Proteins of the anterior lens capsule from clear human lenses (rows 1–288 of 865)

The lens capsule is a thick basement membrane that encloses the lens. Its anterior part carries a single layer of lens epithelial cells on its inner side. A disc of anterior capsule was removed by capsulorhexis during clear lens extraction in adults under 60 without diabetes who were having surgery for refractive reasons.

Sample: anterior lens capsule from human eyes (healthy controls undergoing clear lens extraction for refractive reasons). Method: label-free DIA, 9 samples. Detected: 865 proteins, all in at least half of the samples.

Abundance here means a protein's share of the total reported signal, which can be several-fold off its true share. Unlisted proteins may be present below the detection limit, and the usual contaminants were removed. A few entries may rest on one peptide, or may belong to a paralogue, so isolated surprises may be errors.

1. COL4A2 Collagen alpha-2(IV) chain [P08572]: 270000 ppm
2. TIMP3 Metalloproteinase inhibitor 3 [P35625]: 150000 ppm
3. COL4A1 Collagen alpha-1(IV) chain [P02462]: 150000 ppm
4. COL4A4 Collagen alpha-4(IV) chain [P53420]: 49000 ppm
5. COL4A3 Collagen alpha-3(IV) chain [Q01955]: 39000 ppm
6. CXCL14 C-X-C motif chemokine 14 [O95715]: 32000 ppm
7. CLU Clusterin [P10909]: 28000 ppm
8. COL5A1 Collagen alpha-1(V) chain [P20908]: 21000 ppm
9. LAMB2 Laminin subunit beta-2 [P55268]: 16000 ppm
10. LAMA5 Laminin subunit alpha-5 [O15230]: 12000 ppm
11. LAMC1 Laminin subunit gamma-1 [P11047]: 11000 ppm
12. VIM Vimentin [P08670]: 10000 ppm
13. APOE Apolipoprotein E [P02649]: 9300 ppm
14. COL18A1 Collagen alpha-1(XVIII) chain [P39060]: 8500 ppm
15. VTN Vitronectin [P04004]: 7800 ppm
16. ANXA2 Annexin A2 [P07355]: 6300 ppm
17. COL4A5 Collagen alpha-5(IV) chain [P29400]: 6000 ppm
18. H2AX Histone H2AX [P16104]: 5500 ppm
19. OPTC Opticin [Q9UBM4]: 4700 ppm
20. COL5A2 Collagen alpha-2(V) chain [P05997]: 4700 ppm
21. NID1 Nidogen-1 [P14543]: 4600 ppm
22. CHST14 Carbohydrate sulfotransferase 14 [Q8NCH0]: 4300 ppm
23. ANXA1 Annexin A1 [P04083]: 4200 ppm
24. ADAMTSL5 ADAMTS-like protein 5 [Q6ZMM2]: 3900 ppm
25. PTGDS Prostaglandin-H2 D-isomerase [P41222]: 3700 ppm
26. PAPLN Papilin [O95428]: 3700 ppm
27. EMILIN1 EMILIN-1 [Q9Y6C2]: 3400 ppm
28. HSPG2 Basement membrane-specific heparan sulfate proteoglycan core protein [P98160]: 3400 ppm
29. PRSS56 Serine protease 56 [P0CW18]: 3200 ppm
30. CPA6 Carboxypeptidase A6 [Q8N4T0]: 3200 ppm
31. H4C1 Histone H4 [P62805]: 3000 ppm
32. CHRDL1 Chordin-like protein 1 [Q9BU40]: 2900 ppm
33. GAL3ST3 Galactose-3-O-sulfotransferase 3 [Q96A11]: 2200 ppm
34. H2BC4/H2BC5/H2BC18/… Histone H2B type 1-C/E/F/G/I [P62807]: 2000 ppm
35. RPL34 Large ribosomal subunit protein eL34 [P49207]: 2000 ppm, seen in 7 of 9
36. H3-7 Histone H3-7 [Q5TEC6]: 2000 ppm
37. CHADL Chondroadherin-like protein [Q6NUI6]: 2000 ppm
38. SEMA3B Semaphorin-3B [Q13214]: 1900 ppm
39. LRIT1 Leucine-rich repeat, immunoglobulin-like domain and transmembrane domain-containing protein 1 [Q9P2V4]: 1800 ppm
40. H3-3A Histone H3.3 [P84243]: 1800 ppm
41. S100A4 Protein S100-A4 [P26447]: 1800 ppm
42. COL4A6 Collagen alpha-6(IV) chain [Q14031]: 1800 ppm
43. GPNMB Transmembrane glycoprotein NMB [Q14956]: 1700 ppm
44. MGAT1 Alpha-1,3-mannosyl-glycoprotein 2-beta-N-acetylglucosaminyltransferase [P26572]: 1600 ppm
45. H2AC4/H2AC25 Histone H2A type 1-B/E [P04908]: 1600 ppm
46. PRELP Prolargin [P51888]: 1500 ppm
47. LIPC Hepatic triacylglycerol lipase [P11150]: 1300 ppm
48. GANAB Neutral alpha-glucosidase AB [Q14697]: 1300 ppm
49. LAMB1 Laminin subunit beta-1 [P07942]: 1300 ppm
50. HMMR/RGS9 Hyaluronan mediated motility receptor [O75330]: 1200 ppm
51. CLEC18A C-type lectin domain family 18 member A [A5D8T8]: 1200 ppm
52. SFRP2 Secreted frizzled-related protein 2 [Q96HF1]: 1100 ppm
53. DIPK2A Divergent protein kinase domain 2A [Q8NDZ4]: 1100 ppm
54. IL17D Interleukin-17D [Q8TAD2]: 940 ppm
55. FRZB Secreted frizzled-related protein 3 [Q92765]: 910 ppm
56. AQP1 Aquaporin-1 [P29972]: 850 ppm
57. LGI1 Leucine-rich glioma-inactivated protein 1 [O95970]: 840 ppm
58. PRSS23 Serine protease 23 [O95084]: 840 ppm
59. FBLN7 Fibulin-7 [Q53RD9]: 830 ppm
60. TGFBI Transforming growth factor-beta-induced protein ig-h3 [Q15582]: 810 ppm
61. MDH2 Malate dehydrogenase, mitochondrial [P40926]: 800 ppm, seen in 7 of 9
62. PPM1L Protein phosphatase 1L [Q5SGD2]: 800 ppm
63. RBP3 Retinol-binding protein 3 [P10745]: 770 ppm
64. METRN Meteorin [Q9UJH8]: 760 ppm
65. AGRN Agrin [O00468]: 750 ppm
66. PLEC Plectin [Q15149]: 700 ppm, seen in 7 of 9
67. RPS27A Ubiquitin-ribosomal protein eS31 fusion protein [P62979]: 680 ppm
68. NID2 Nidogen-2 [Q14112]: 660 ppm
69. TFPI2 Tissue factor pathway inhibitor 2 [P48307]: 630 ppm
70. APCS Serum amyloid P-component [P02743]: 620 ppm
71. DIPK1C Divergent protein kinase domain 1C [Q0P6D2]: 580 ppm
72. SLC25A6 ADP/ATP translocase 3 [P12236]: 570 ppm
73. ATP5F1A ATP synthase F(1) complex subunit alpha, mitochondrial [P25705]: 570 ppm
74. LMNA Prelamin-A/C [P02545]: 560 ppm
75. ACTB/ACTG1 Actin, cytoplasmic 1 [P60709]: 560 ppm
76. PRSS35 Inactive serine protease 35 [Q8N3Z0]: 550 ppm
77. MFAP2 Microfibrillar-associated protein 2 [P55001]: 540 ppm
78. F9 Coagulation factor IX [P00740]: 540 ppm
79. GAPDH Glyceraldehyde-3-phosphate dehydrogenase [P04406]: 540 ppm
80. H1-4 Histone H1.4 [P10412]: 540 ppm
81. PDIA3 Protein disulfide-isomerase A3 [P30101]: 530 ppm
82. MEST Mesoderm-specific transcript homolog protein [Q5EB52]: 530 ppm
83. CD9 CD9 antigen [P21926]: 520 ppm, seen in 8 of 9
84. ATP5F1B ATP synthase F(1) complex subunit beta, mitochondrial [P06576]: 510 ppm
85. ADAMTS5 A disintegrin and metalloproteinase with thrombospondin motifs 5 [Q9UNA0]: 510 ppm
86. SCUBE3 Signal peptide, CUB and EGF-like domain-containing protein 3 [Q8IX30]: 490 ppm
87. RTN4 Reticulon-4 [Q9NQC3]: 490 ppm, seen in 8 of 9
88. TNFSF13 Tumor necrosis factor ligand superfamily member 13 [O75888]: 460 ppm, seen in 8 of 9
89. SLC25A3 Solute carrier family 25 member 3 [Q00325]: 450 ppm, seen in 7 of 9
90. HTRA1 Serine protease HTRA1 [Q92743]: 440 ppm
91. ATP1A1 Sodium/potassium-transporting ATPase subunit alpha-1 [P05023]: 440 ppm
92. H2BC26 Histone H2B type 3-B [Q8N257]: 430 ppm, seen in 7 of 9
93. ITIH5 Inter-alpha-trypsin inhibitor heavy chain H5 [Q86UX2]: 410 ppm
94. WNT2B Protein Wnt-2b [Q93097]: 400 ppm
95. OLFML3 Olfactomedin-like protein 3 [Q9NRN5]: 400 ppm
96. SEMA3C Semaphorin-3C [Q99985]: 390 ppm
97. CRYBB2 Beta-crystallin B2 [P43320]: 380 ppm
98. GALC Galactocerebrosidase [P54803]: 380 ppm
99. HSPA5 Endoplasmic reticulum chaperone BiP [P11021]: 380 ppm
100. WNT6 Protein Wnt-6 [Q9Y6F9]: 350 ppm
101. MYH9 Myosin-9 [P35579]: 350 ppm, seen in 7 of 9
102. HSPA8 Heat shock cognate 71 kDa protein [P11142]: 350 ppm
103. TPP1 Tripeptidyl-peptidase 1 [O14773]: 340 ppm
104. ACTBL2 Beta-actin-like protein 2 [Q562R1]: 340 ppm
105. WNT10A Protein Wnt-10a [Q9GZT5]: 330 ppm
106. CTSF Cathepsin F [Q9UBX1]: 330 ppm
107. SEMA3F Semaphorin-3F [Q13275]: 320 ppm
108. TINAGL1 Tubulointerstitial nephritis antigen-like [Q9GZM7]: 310 ppm
109. MFGE8 Lactadherin [Q08431]: 310 ppm
110. ENO1 Alpha-enolase [P06733]: 310 ppm
111. PLOD1 Procollagen-lysine,2-oxoglutarate 5-dioxygenase 1 [Q02809]: 310 ppm
112. CRYAB Alpha-crystallin B chain [P02511]: 310 ppm
113. LGI4 Leucine-rich repeat LGI family member 4 [Q8N135]: 300 ppm
114. CRYAA Alpha-crystallin A chain [P02489]: 300 ppm
115. CANX Calnexin [P27824]: 290 ppm, seen in 7 of 9
116. LMAN2 Vesicular integral-membrane protein VIP36 [Q12907]: 290 ppm
117. B3GALT1 Beta-1,3-galactosyltransferase 1 [Q9Y5Z6]: 290 ppm
118. VEGFB Vascular endothelial growth factor B [P49765]: 290 ppm
119. CHST7 Carbohydrate sulfotransferase 7 [Q9NS84]: 280 ppm
120. SRD5A2 3-oxo-5-alpha-steroid 4-dehydrogenase 2 [P31213]: 280 ppm, seen in 8 of 9
121. RAB15 Ras-related protein Rab-15 [P59190]: 280 ppm, seen in 8 of 9
122. LTBP2 Latent-transforming growth factor beta-binding protein 2 [Q14767]: 270 ppm
123. SFRP1 Secreted frizzled-related protein 1 [Q8N474]: 270 ppm
124. THSD4 Thrombospondin type-1 domain-containing protein 4 [Q6ZMP0]: 270 ppm
125. RAB33B Ras-related protein Rab-33B [Q9H082]: 260 ppm, seen in 8 of 9
126. VDAC2 Non-selective voltage-gated ion channel VDAC2 [P45880]: 260 ppm, seen in 8 of 9
127. LRRN2 Leucine-rich repeat neuronal protein 2 [O75325]: 260 ppm
128. OAF Out at first protein homolog [Q86UD1]: 250 ppm
129. METRNL Meteorin-like protein [Q641Q3]: 250 ppm
130. TUBA4A Tubulin alpha-4A chain [P68366]: 250 ppm
131. C17orf58 UPF0450 protein C17orf58 [Q2M2W7]: 240 ppm
132. ATP5PO ATP synthase peripheral stalk subunit OSCP, mitochondrial [P48047]: 240 ppm, seen in 8 of 9
133. C4A Complement C4-A [P0C0L4]: 240 ppm
134. FBN1 Fibrillin-1 [P35555]: 240 ppm
135. CRYGS Gamma-crystallin S [P22914]: 240 ppm
136. PDGFB Platelet-derived growth factor subunit B [P01127]: 240 ppm
137. RPS14 Small ribosomal subunit protein uS11 [P62263]: 230 ppm, seen in 6 of 9
138. PCSK5 Proprotein convertase subtilisin/kexin type 5 [Q92824]: 230 ppm
139. HSP90B1 Endoplasmin [P14625]: 230 ppm, seen in 7 of 9
140. CLEC18B C-type lectin domain family 18 member B [Q6UXF7]: 220 ppm
141. GNB2 Guanine nucleotide-binding protein G(I)/G(S)/G(T) subunit beta-2 [P62879]: 210 ppm
142. VDAC1 Non-selective voltage-gated ion channel VDAC1 [P21796]: 210 ppm, seen in 8 of 9
143. COL1A1 Collagen alpha-1(I) chain [P02452]: 200 ppm
144. WNT7A Protein Wnt-7a [O00755]: 200 ppm
145. ANXA6 Annexin A6 [P08133]: 200 ppm
146. ANXA5 Annexin A5 [P08758]: 200 ppm, seen in 8 of 9
147. CPZ Carboxypeptidase Z [Q66K79]: 200 ppm
148. DSP Desmoplakin [P15924]: 200 ppm
149. COL1A2 Collagen alpha-2(I) chain [P08123]: 200 ppm
150. WNT5A Protein Wnt-5a [P41221]: 200 ppm
151. FRAS1 Extracellular matrix organizing protein FRAS1 [Q86XX4]: 190 ppm
152. SOSTDC1 Sclerostin domain-containing protein 1 [Q6X4U4]: 190 ppm
153. RTN3 Reticulon-3 [O95197]: 190 ppm, seen in 7 of 9
154. NDP Norrin [Q00604]: 190 ppm, seen in 8 of 9
155. COL11A2 Collagen alpha-2(XI) chain [P13942]: 190 ppm
156. AHNAK Neuroblast differentiation-associated protein AHNAK [Q09666]: 190 ppm, seen in 6 of 9
157. COX6C Cytochrome c oxidase subunit 6C [P09669]: 190 ppm, seen in 7 of 9
158. SLC5A3 Sodium/myo-inositol cotransporter [P53794]: 180 ppm, seen in 7 of 9
159. CNTNAP1 Contactin-associated protein 1 [P78357]: 180 ppm
160. TUBA1A Tubulin alpha-1A chain [Q71U36]: 180 ppm
161. WSCD1 Sialate:O-sulfotransferase 1 [Q658N2]: 180 ppm
162. DEFA1/DEFA3 Neutrophil defensin 1 [P59665]: 180 ppm
163. TUFM Elongation factor Tu, mitochondrial [P49411]: 180 ppm, seen in 7 of 9
164. ALB Albumin [P02768]: 180 ppm
165. ERLIN2 Erlin-2 [O94905]: 180 ppm, seen in 7 of 9
166. ERV3-1 Endogenous retrovirus group 3 member 1 Env polyprotein [Q14264]: 170 ppm
167. PKM Pyruvate kinase PKM [P14618]: 170 ppm
168. LEFTY2 Left-right determination factor 2 [O00292]: 170 ppm
169. ATP1B1 Sodium/potassium-transporting ATPase subunit beta-1 [P05026]: 170 ppm, seen in 8 of 9
170. ATP5F1E/ATP5F1EP2 ATP synthase F(1) complex subunit epsilon, mitochondrial [P56381]: 170 ppm, seen in 8 of 9
171. EEF1A2 Elongation factor 1-alpha 2 [Q05639]: 170 ppm
172. GAA Lysosomal alpha-glucosidase [P10253]: 160 ppm
173. SLC2A1 Solute carrier family 2, facilitated glucose transporter member 1 [P11166]: 160 ppm
174. SBSPON Somatomedin-B and thrombospondin type-1 domain-containing protein [Q8IVN8]: 160 ppm
175. MGP Matrix Gla protein [P08493]: 160 ppm, seen in 7 of 9
176. CHST12 Carbohydrate sulfotransferase 12 [Q9NRB3]: 160 ppm
177. CELSR1 Cadherin EGF LAG seven-pass G-type receptor 1 [Q9NYQ6]: 160 ppm, seen in 8 of 9
178. HSPA1A/HSPA1B Heat shock 70 kDa protein 1A [P0DMV8]: 160 ppm
179. TUBB Tubulin beta chain [P07437]: 150 ppm
180. CTSD Cathepsin D [P07339]: 150 ppm
181. BCAP31 B-cell receptor-associated protein 31 [P51572]: 150 ppm, seen in 6 of 9
182. PPL Periplakin [O60437]: 150 ppm, seen in 6 of 9
183. TMEM109 Voltage-gated monoatomic cation channel TMEM109 [Q9BVC6]: 150 ppm, seen in 7 of 9
184. APP Amyloid-beta precursor protein [P05067]: 150 ppm
185. GDF11 Growth/differentiation factor 11 [O95390]: 150 ppm
186. TMT1A Thiol S-methyltransferase TMT1A [Q9H8H3]: 150 ppm, seen in 7 of 9
187. RAC1 Ras-related C3 botulinum toxin substrate 1 [P63000]: 150 ppm
188. H2AC21 Histone H2A type 2-B [Q8IUE6]: 140 ppm, seen in 8 of 9
189. ATP1B3 Sodium/potassium-transporting ATPase subunit beta-3 [P54709]: 140 ppm, seen in 7 of 9
190. CHST6 Carbohydrate sulfotransferase 6 [Q9GZX3]: 140 ppm
191. COX4I1 Cytochrome c oxidase subunit 4 isoform 1, mitochondrial [P13073]: 140 ppm, seen in 6 of 9
192. GPX3 Glutathione peroxidase 3 [P22352]: 140 ppm
193. SERPINE2 Glia-derived nexin [P07093]: 140 ppm
194. PCYOX1 Prenylcysteine oxidase 1 [Q9UHG3]: 140 ppm
195. AMBP Protein AMBP [P02760]: 140 ppm
196. TECR Very-long-chain enoyl-CoA reductase [Q9NZ01]: 140 ppm, seen in 7 of 9
197. SEMA3G Semaphorin-3G [Q9NS98]: 140 ppm
198. RS1 Retinoschisin [O15537]: 140 ppm
199. LYZ Lysozyme C [P61626]: 140 ppm
200. HSPA1L Heat shock 70 kDa protein 1-like [P34931]: 130 ppm
201. CXCL12 Stromal cell-derived factor 1 [P48061]: 130 ppm
202. CTSH Pro-cathepsin H [P09668]: 130 ppm, seen in 8 of 9
203. S100A6 Protein S100-A6 [P06703]: 130 ppm, seen in 6 of 9
204. APOD Apolipoprotein D [P05090]: 130 ppm
205. DIPK1B Divergent protein kinase domain 1B [Q5VUD6]: 130 ppm
206. IGHG1 Immunoglobulin heavy constant gamma 1 [P01857]: 130 ppm
207. HNRNPC Heterogeneous nuclear ribonucleoproteins C1/C2 [P07910]: 130 ppm, seen in 7 of 9
208. RTBDN Retbindin [Q9BSG5]: 130 ppm, seen in 8 of 9
209. SSBP1 Single-stranded DNA-binding protein, mitochondrial [Q04837]: 130 ppm, seen in 6 of 9
210. NOG Noggin [Q13253]: 130 ppm
211. ADAMTS17 A disintegrin and metalloproteinase with thrombospondin motifs 17 [Q8TE56]: 130 ppm
212. EPHX1 Epoxide hydrolase 1 [P07099]: 130 ppm, seen in 7 of 9
213. ARL6IP5 PRA1 family protein 3 [O75915]: 120 ppm, seen in 7 of 9
214. JUP Junction plakoglobin [P14923]: 120 ppm
215. CEMIP Cell migration-inducing and hyaluronan-binding protein [Q8WUJ3]: 120 ppm
216. MGARP Protein MGARP [Q8TDB4]: 120 ppm, seen in 6 of 9
217. RPL32 Large ribosomal subunit protein eL32 [P62910]: 120 ppm, seen in 5 of 9
218. GHITM Growth hormone-inducible transmembrane protein [Q9H3K2]: 120 ppm, seen in 6 of 9
219. CTNNA1 Catenin alpha-1 [P35221]: 120 ppm, seen in 6 of 9
220. ATP5F1C ATP synthase F(1) complex subunit gamma, mitochondrial [P36542]: 120 ppm, seen in 7 of 9
221. TSKU Tsukushi [Q8WUA8]: 120 ppm
222. RPL6 Large ribosomal subunit protein eL6 [Q02878]: 120 ppm
223. H2AZ1/H2AZ2 Histone H2A.Z [P0C0S5]: 120 ppm, seen in 6 of 9
224. HNRNPA2B1 Heterogeneous nuclear ribonucleoproteins A2/B1 [P22626]: 120 ppm, seen in 8 of 9
225. ALDH1A1 Aldehyde dehydrogenase 1A1 [P00352]: 120 ppm
226. PLA2G2A Phospholipase A2, membrane associated [P14555]: 110 ppm
227. HBB Hemoglobin subunit beta [P68871]: 110 ppm
228. WNT7B Protein Wnt-7b [P56706]: 110 ppm
229. LDHA L-lactate dehydrogenase A chain [P00338]: 110 ppm
230. LOXL4 Lysyl oxidase homolog 4 [Q96JB6]: 110 ppm
231. RPS2 Small ribosomal subunit protein uS5 [P15880]: 110 ppm, seen in 8 of 9
232. NCAM1 Neural cell adhesion molecule 1 [P13591]: 110 ppm, seen in 7 of 9
233. HSPA9 Stress-70 protein, mitochondrial [P38646]: 110 ppm, seen in 7 of 9
234. MACROH2A1 Core histone macro-H2A.1 [O75367]: 110 ppm
235. FKRP Ribitol 5-phosphate transferase FKRP [Q9H9S5]: 110 ppm
236. FAM162A Protein FAM162A [Q96A26]: 110 ppm, seen in 6 of 9
237. SLC25A5 ADP/ATP translocase 2 [P05141]: 110 ppm, seen in 7 of 9
238. HADHA Trifunctional enzyme subunit alpha, mitochondrial [P40939]: 110 ppm, seen in 7 of 9
239. RAB7A Ras-related protein Rab-7a [P51149]: 110 ppm
240. GOT2 Aspartate aminotransferase, mitochondrial [P00505]: 110 ppm, seen in 7 of 9
241. HSPD1 60 kDa heat shock protein, mitochondrial [P10809]: 110 ppm, seen in 8 of 9
242. LGI3 Leucine-rich repeat LGI family member 3 [Q8N145]: 100 ppm
243. PPIB Peptidyl-prolyl cis-trans isomerase B [P23284]: 100 ppm, seen in 7 of 9
244. HNRNPUL2 Heterogeneous nuclear ribonucleoprotein U-like protein 2 [Q1KMD3]: 100 ppm, seen in 6 of 9
245. HYAL3 Hyaluronidase-3 [O43820]: 100 ppm
246. MBP Myelin basic protein [P02686]: 100 ppm
247. INHBB Inhibin beta B chain [P09529]: 100 ppm, seen in 6 of 9
248. CP Ceruloplasmin [P00450]: 100 ppm
249. TNFRSF11B Tumor necrosis factor receptor superfamily member 11B [O00300]: 100 ppm
250. CRTAC1 Cartilage acidic protein 1 [Q9NQ79]: 100 ppm
251. RPL7A Large ribosomal subunit protein eL8 [P62424]: 100 ppm, seen in 7 of 9
252. ALDH3A2 Aldehyde dehydrogenase family 3 member A2 [P51648]: 100 ppm, seen in 7 of 9
253. ASPH Aspartyl/asparaginyl beta-hydroxylase [Q12797]: 100 ppm, seen in 7 of 9
254. OXCT1 Succinyl-CoA:3-ketoacid coenzyme A transferase 1, mitochondrial [P55809]: 99 ppm, seen in 6 of 9
255. LYNX1 Ly-6/neurotoxin-like protein 1 [P0DP58]: 98 ppm
256. PRDX2 Peroxiredoxin-2 [P32119]: 98 ppm
257. ADAMTS16 A disintegrin and metalloproteinase with thrombospondin motifs 16 [Q8TE57]: 98 ppm
258. FUT3 3-galactosyl-N-acetylglucosaminide 4-alpha-L-fucosyltransferase FUT3 [P21217]: 97 ppm, seen in 7 of 9
259. HS3ST1 Heparan sulfate glucosamine 3-O-sulfotransferase 1 [O14792]: 97 ppm
260. RPL15 Large ribosomal subunit protein eL15 [P61313]: 97 ppm, seen in 7 of 9
261. ITGA3 Integrin alpha-3 [P26006]: 96 ppm, seen in 7 of 9
262. KMO Kynurenine 3-monooxygenase [O15229]: 95 ppm, seen in 7 of 9
263. DAND5 DAN domain family member 5 [Q8N907]: 95 ppm
264. RPL18 Large ribosomal subunit protein eL18 [Q07020]: 95 ppm, seen in 7 of 9
265. ARL6IP1 ADP-ribosylation factor-like protein 6-interacting protein 1 [Q15041]: 94 ppm, seen in 6 of 9
266. EPDR1 Mammalian ependymin-related protein 1 [Q9UM22]: 94 ppm
267. TKT Transketolase [P29401]: 93 ppm
268. RPS28 Small ribosomal subunit protein eS28 [P62857]: 92 ppm
269. SLC25A1 Tricarboxylate transport protein, mitochondrial [P53007]: 92 ppm, seen in 7 of 9
270. PLP1 Myelin proteolipid protein [P60201]: 92 ppm, seen in 8 of 9
271. TMEM245 Transmembrane protein 245 [Q9H330]: 92 ppm, seen in 6 of 9
272. RAP1A Ras-related protein Rap-1A [P62834]: 92 ppm, seen in 8 of 9
273. CHST11 Carbohydrate sulfotransferase 11 [Q9NPF2]: 92 ppm
274. NTF3 Neurotrophin-3 [P20783]: 90 ppm
275. PLTP Phospholipid transfer protein [P55058]: 89 ppm
276. GSN Gelsolin [P06396]: 89 ppm
277. HNRNPH3 Heterogeneous nuclear ribonucleoprotein H3 [P31942]: 89 ppm, seen in 6 of 9
278. CTSB Cathepsin B [P07858]: 89 ppm
279. ATP5MG ATP synthase F(0) complex subunit g, mitochondrial [O75964]: 89 ppm, seen in 7 of 9
280. CDH1 Cadherin-1 [P12830]: 88 ppm
281. RPL13 Large ribosomal subunit protein eL13 [P26373]: 88 ppm, seen in 8 of 9
282. HS6ST1 Heparan-sulfate 6-O-sulfotransferase 1 [O60243]: 87 ppm
283. SFRP5 Secreted frizzled-related protein 5 [Q5T4F7]: 87 ppm
284. RPL7 Large ribosomal subunit protein uL30 [P18124]: 86 ppm, seen in 8 of 9
285. RPL13A Large ribosomal subunit protein uL13 [P40429]: 85 ppm, seen in 7 of 9
286. GBA1 Lysosomal acid glucosylceramidase [P04062]: 85 ppm
287. RPL4 Large ribosomal subunit protein uL4 [P36578]: 85 ppm, seen in 8 of 9
288. UQCRC2 Cytochrome b-c1 complex subunit 2, mitochondrial [P22695]: 85 ppm, seen in 7 of 9

Type IV collagen chains lead the list, together with laminin chains (alpha-5, beta-2, gamma-1), nidogen-1 and perlecan, which is the classic basement membrane composition. Histones, vimentin and annexins most likely come from the lens epithelial cells attached to the capsule.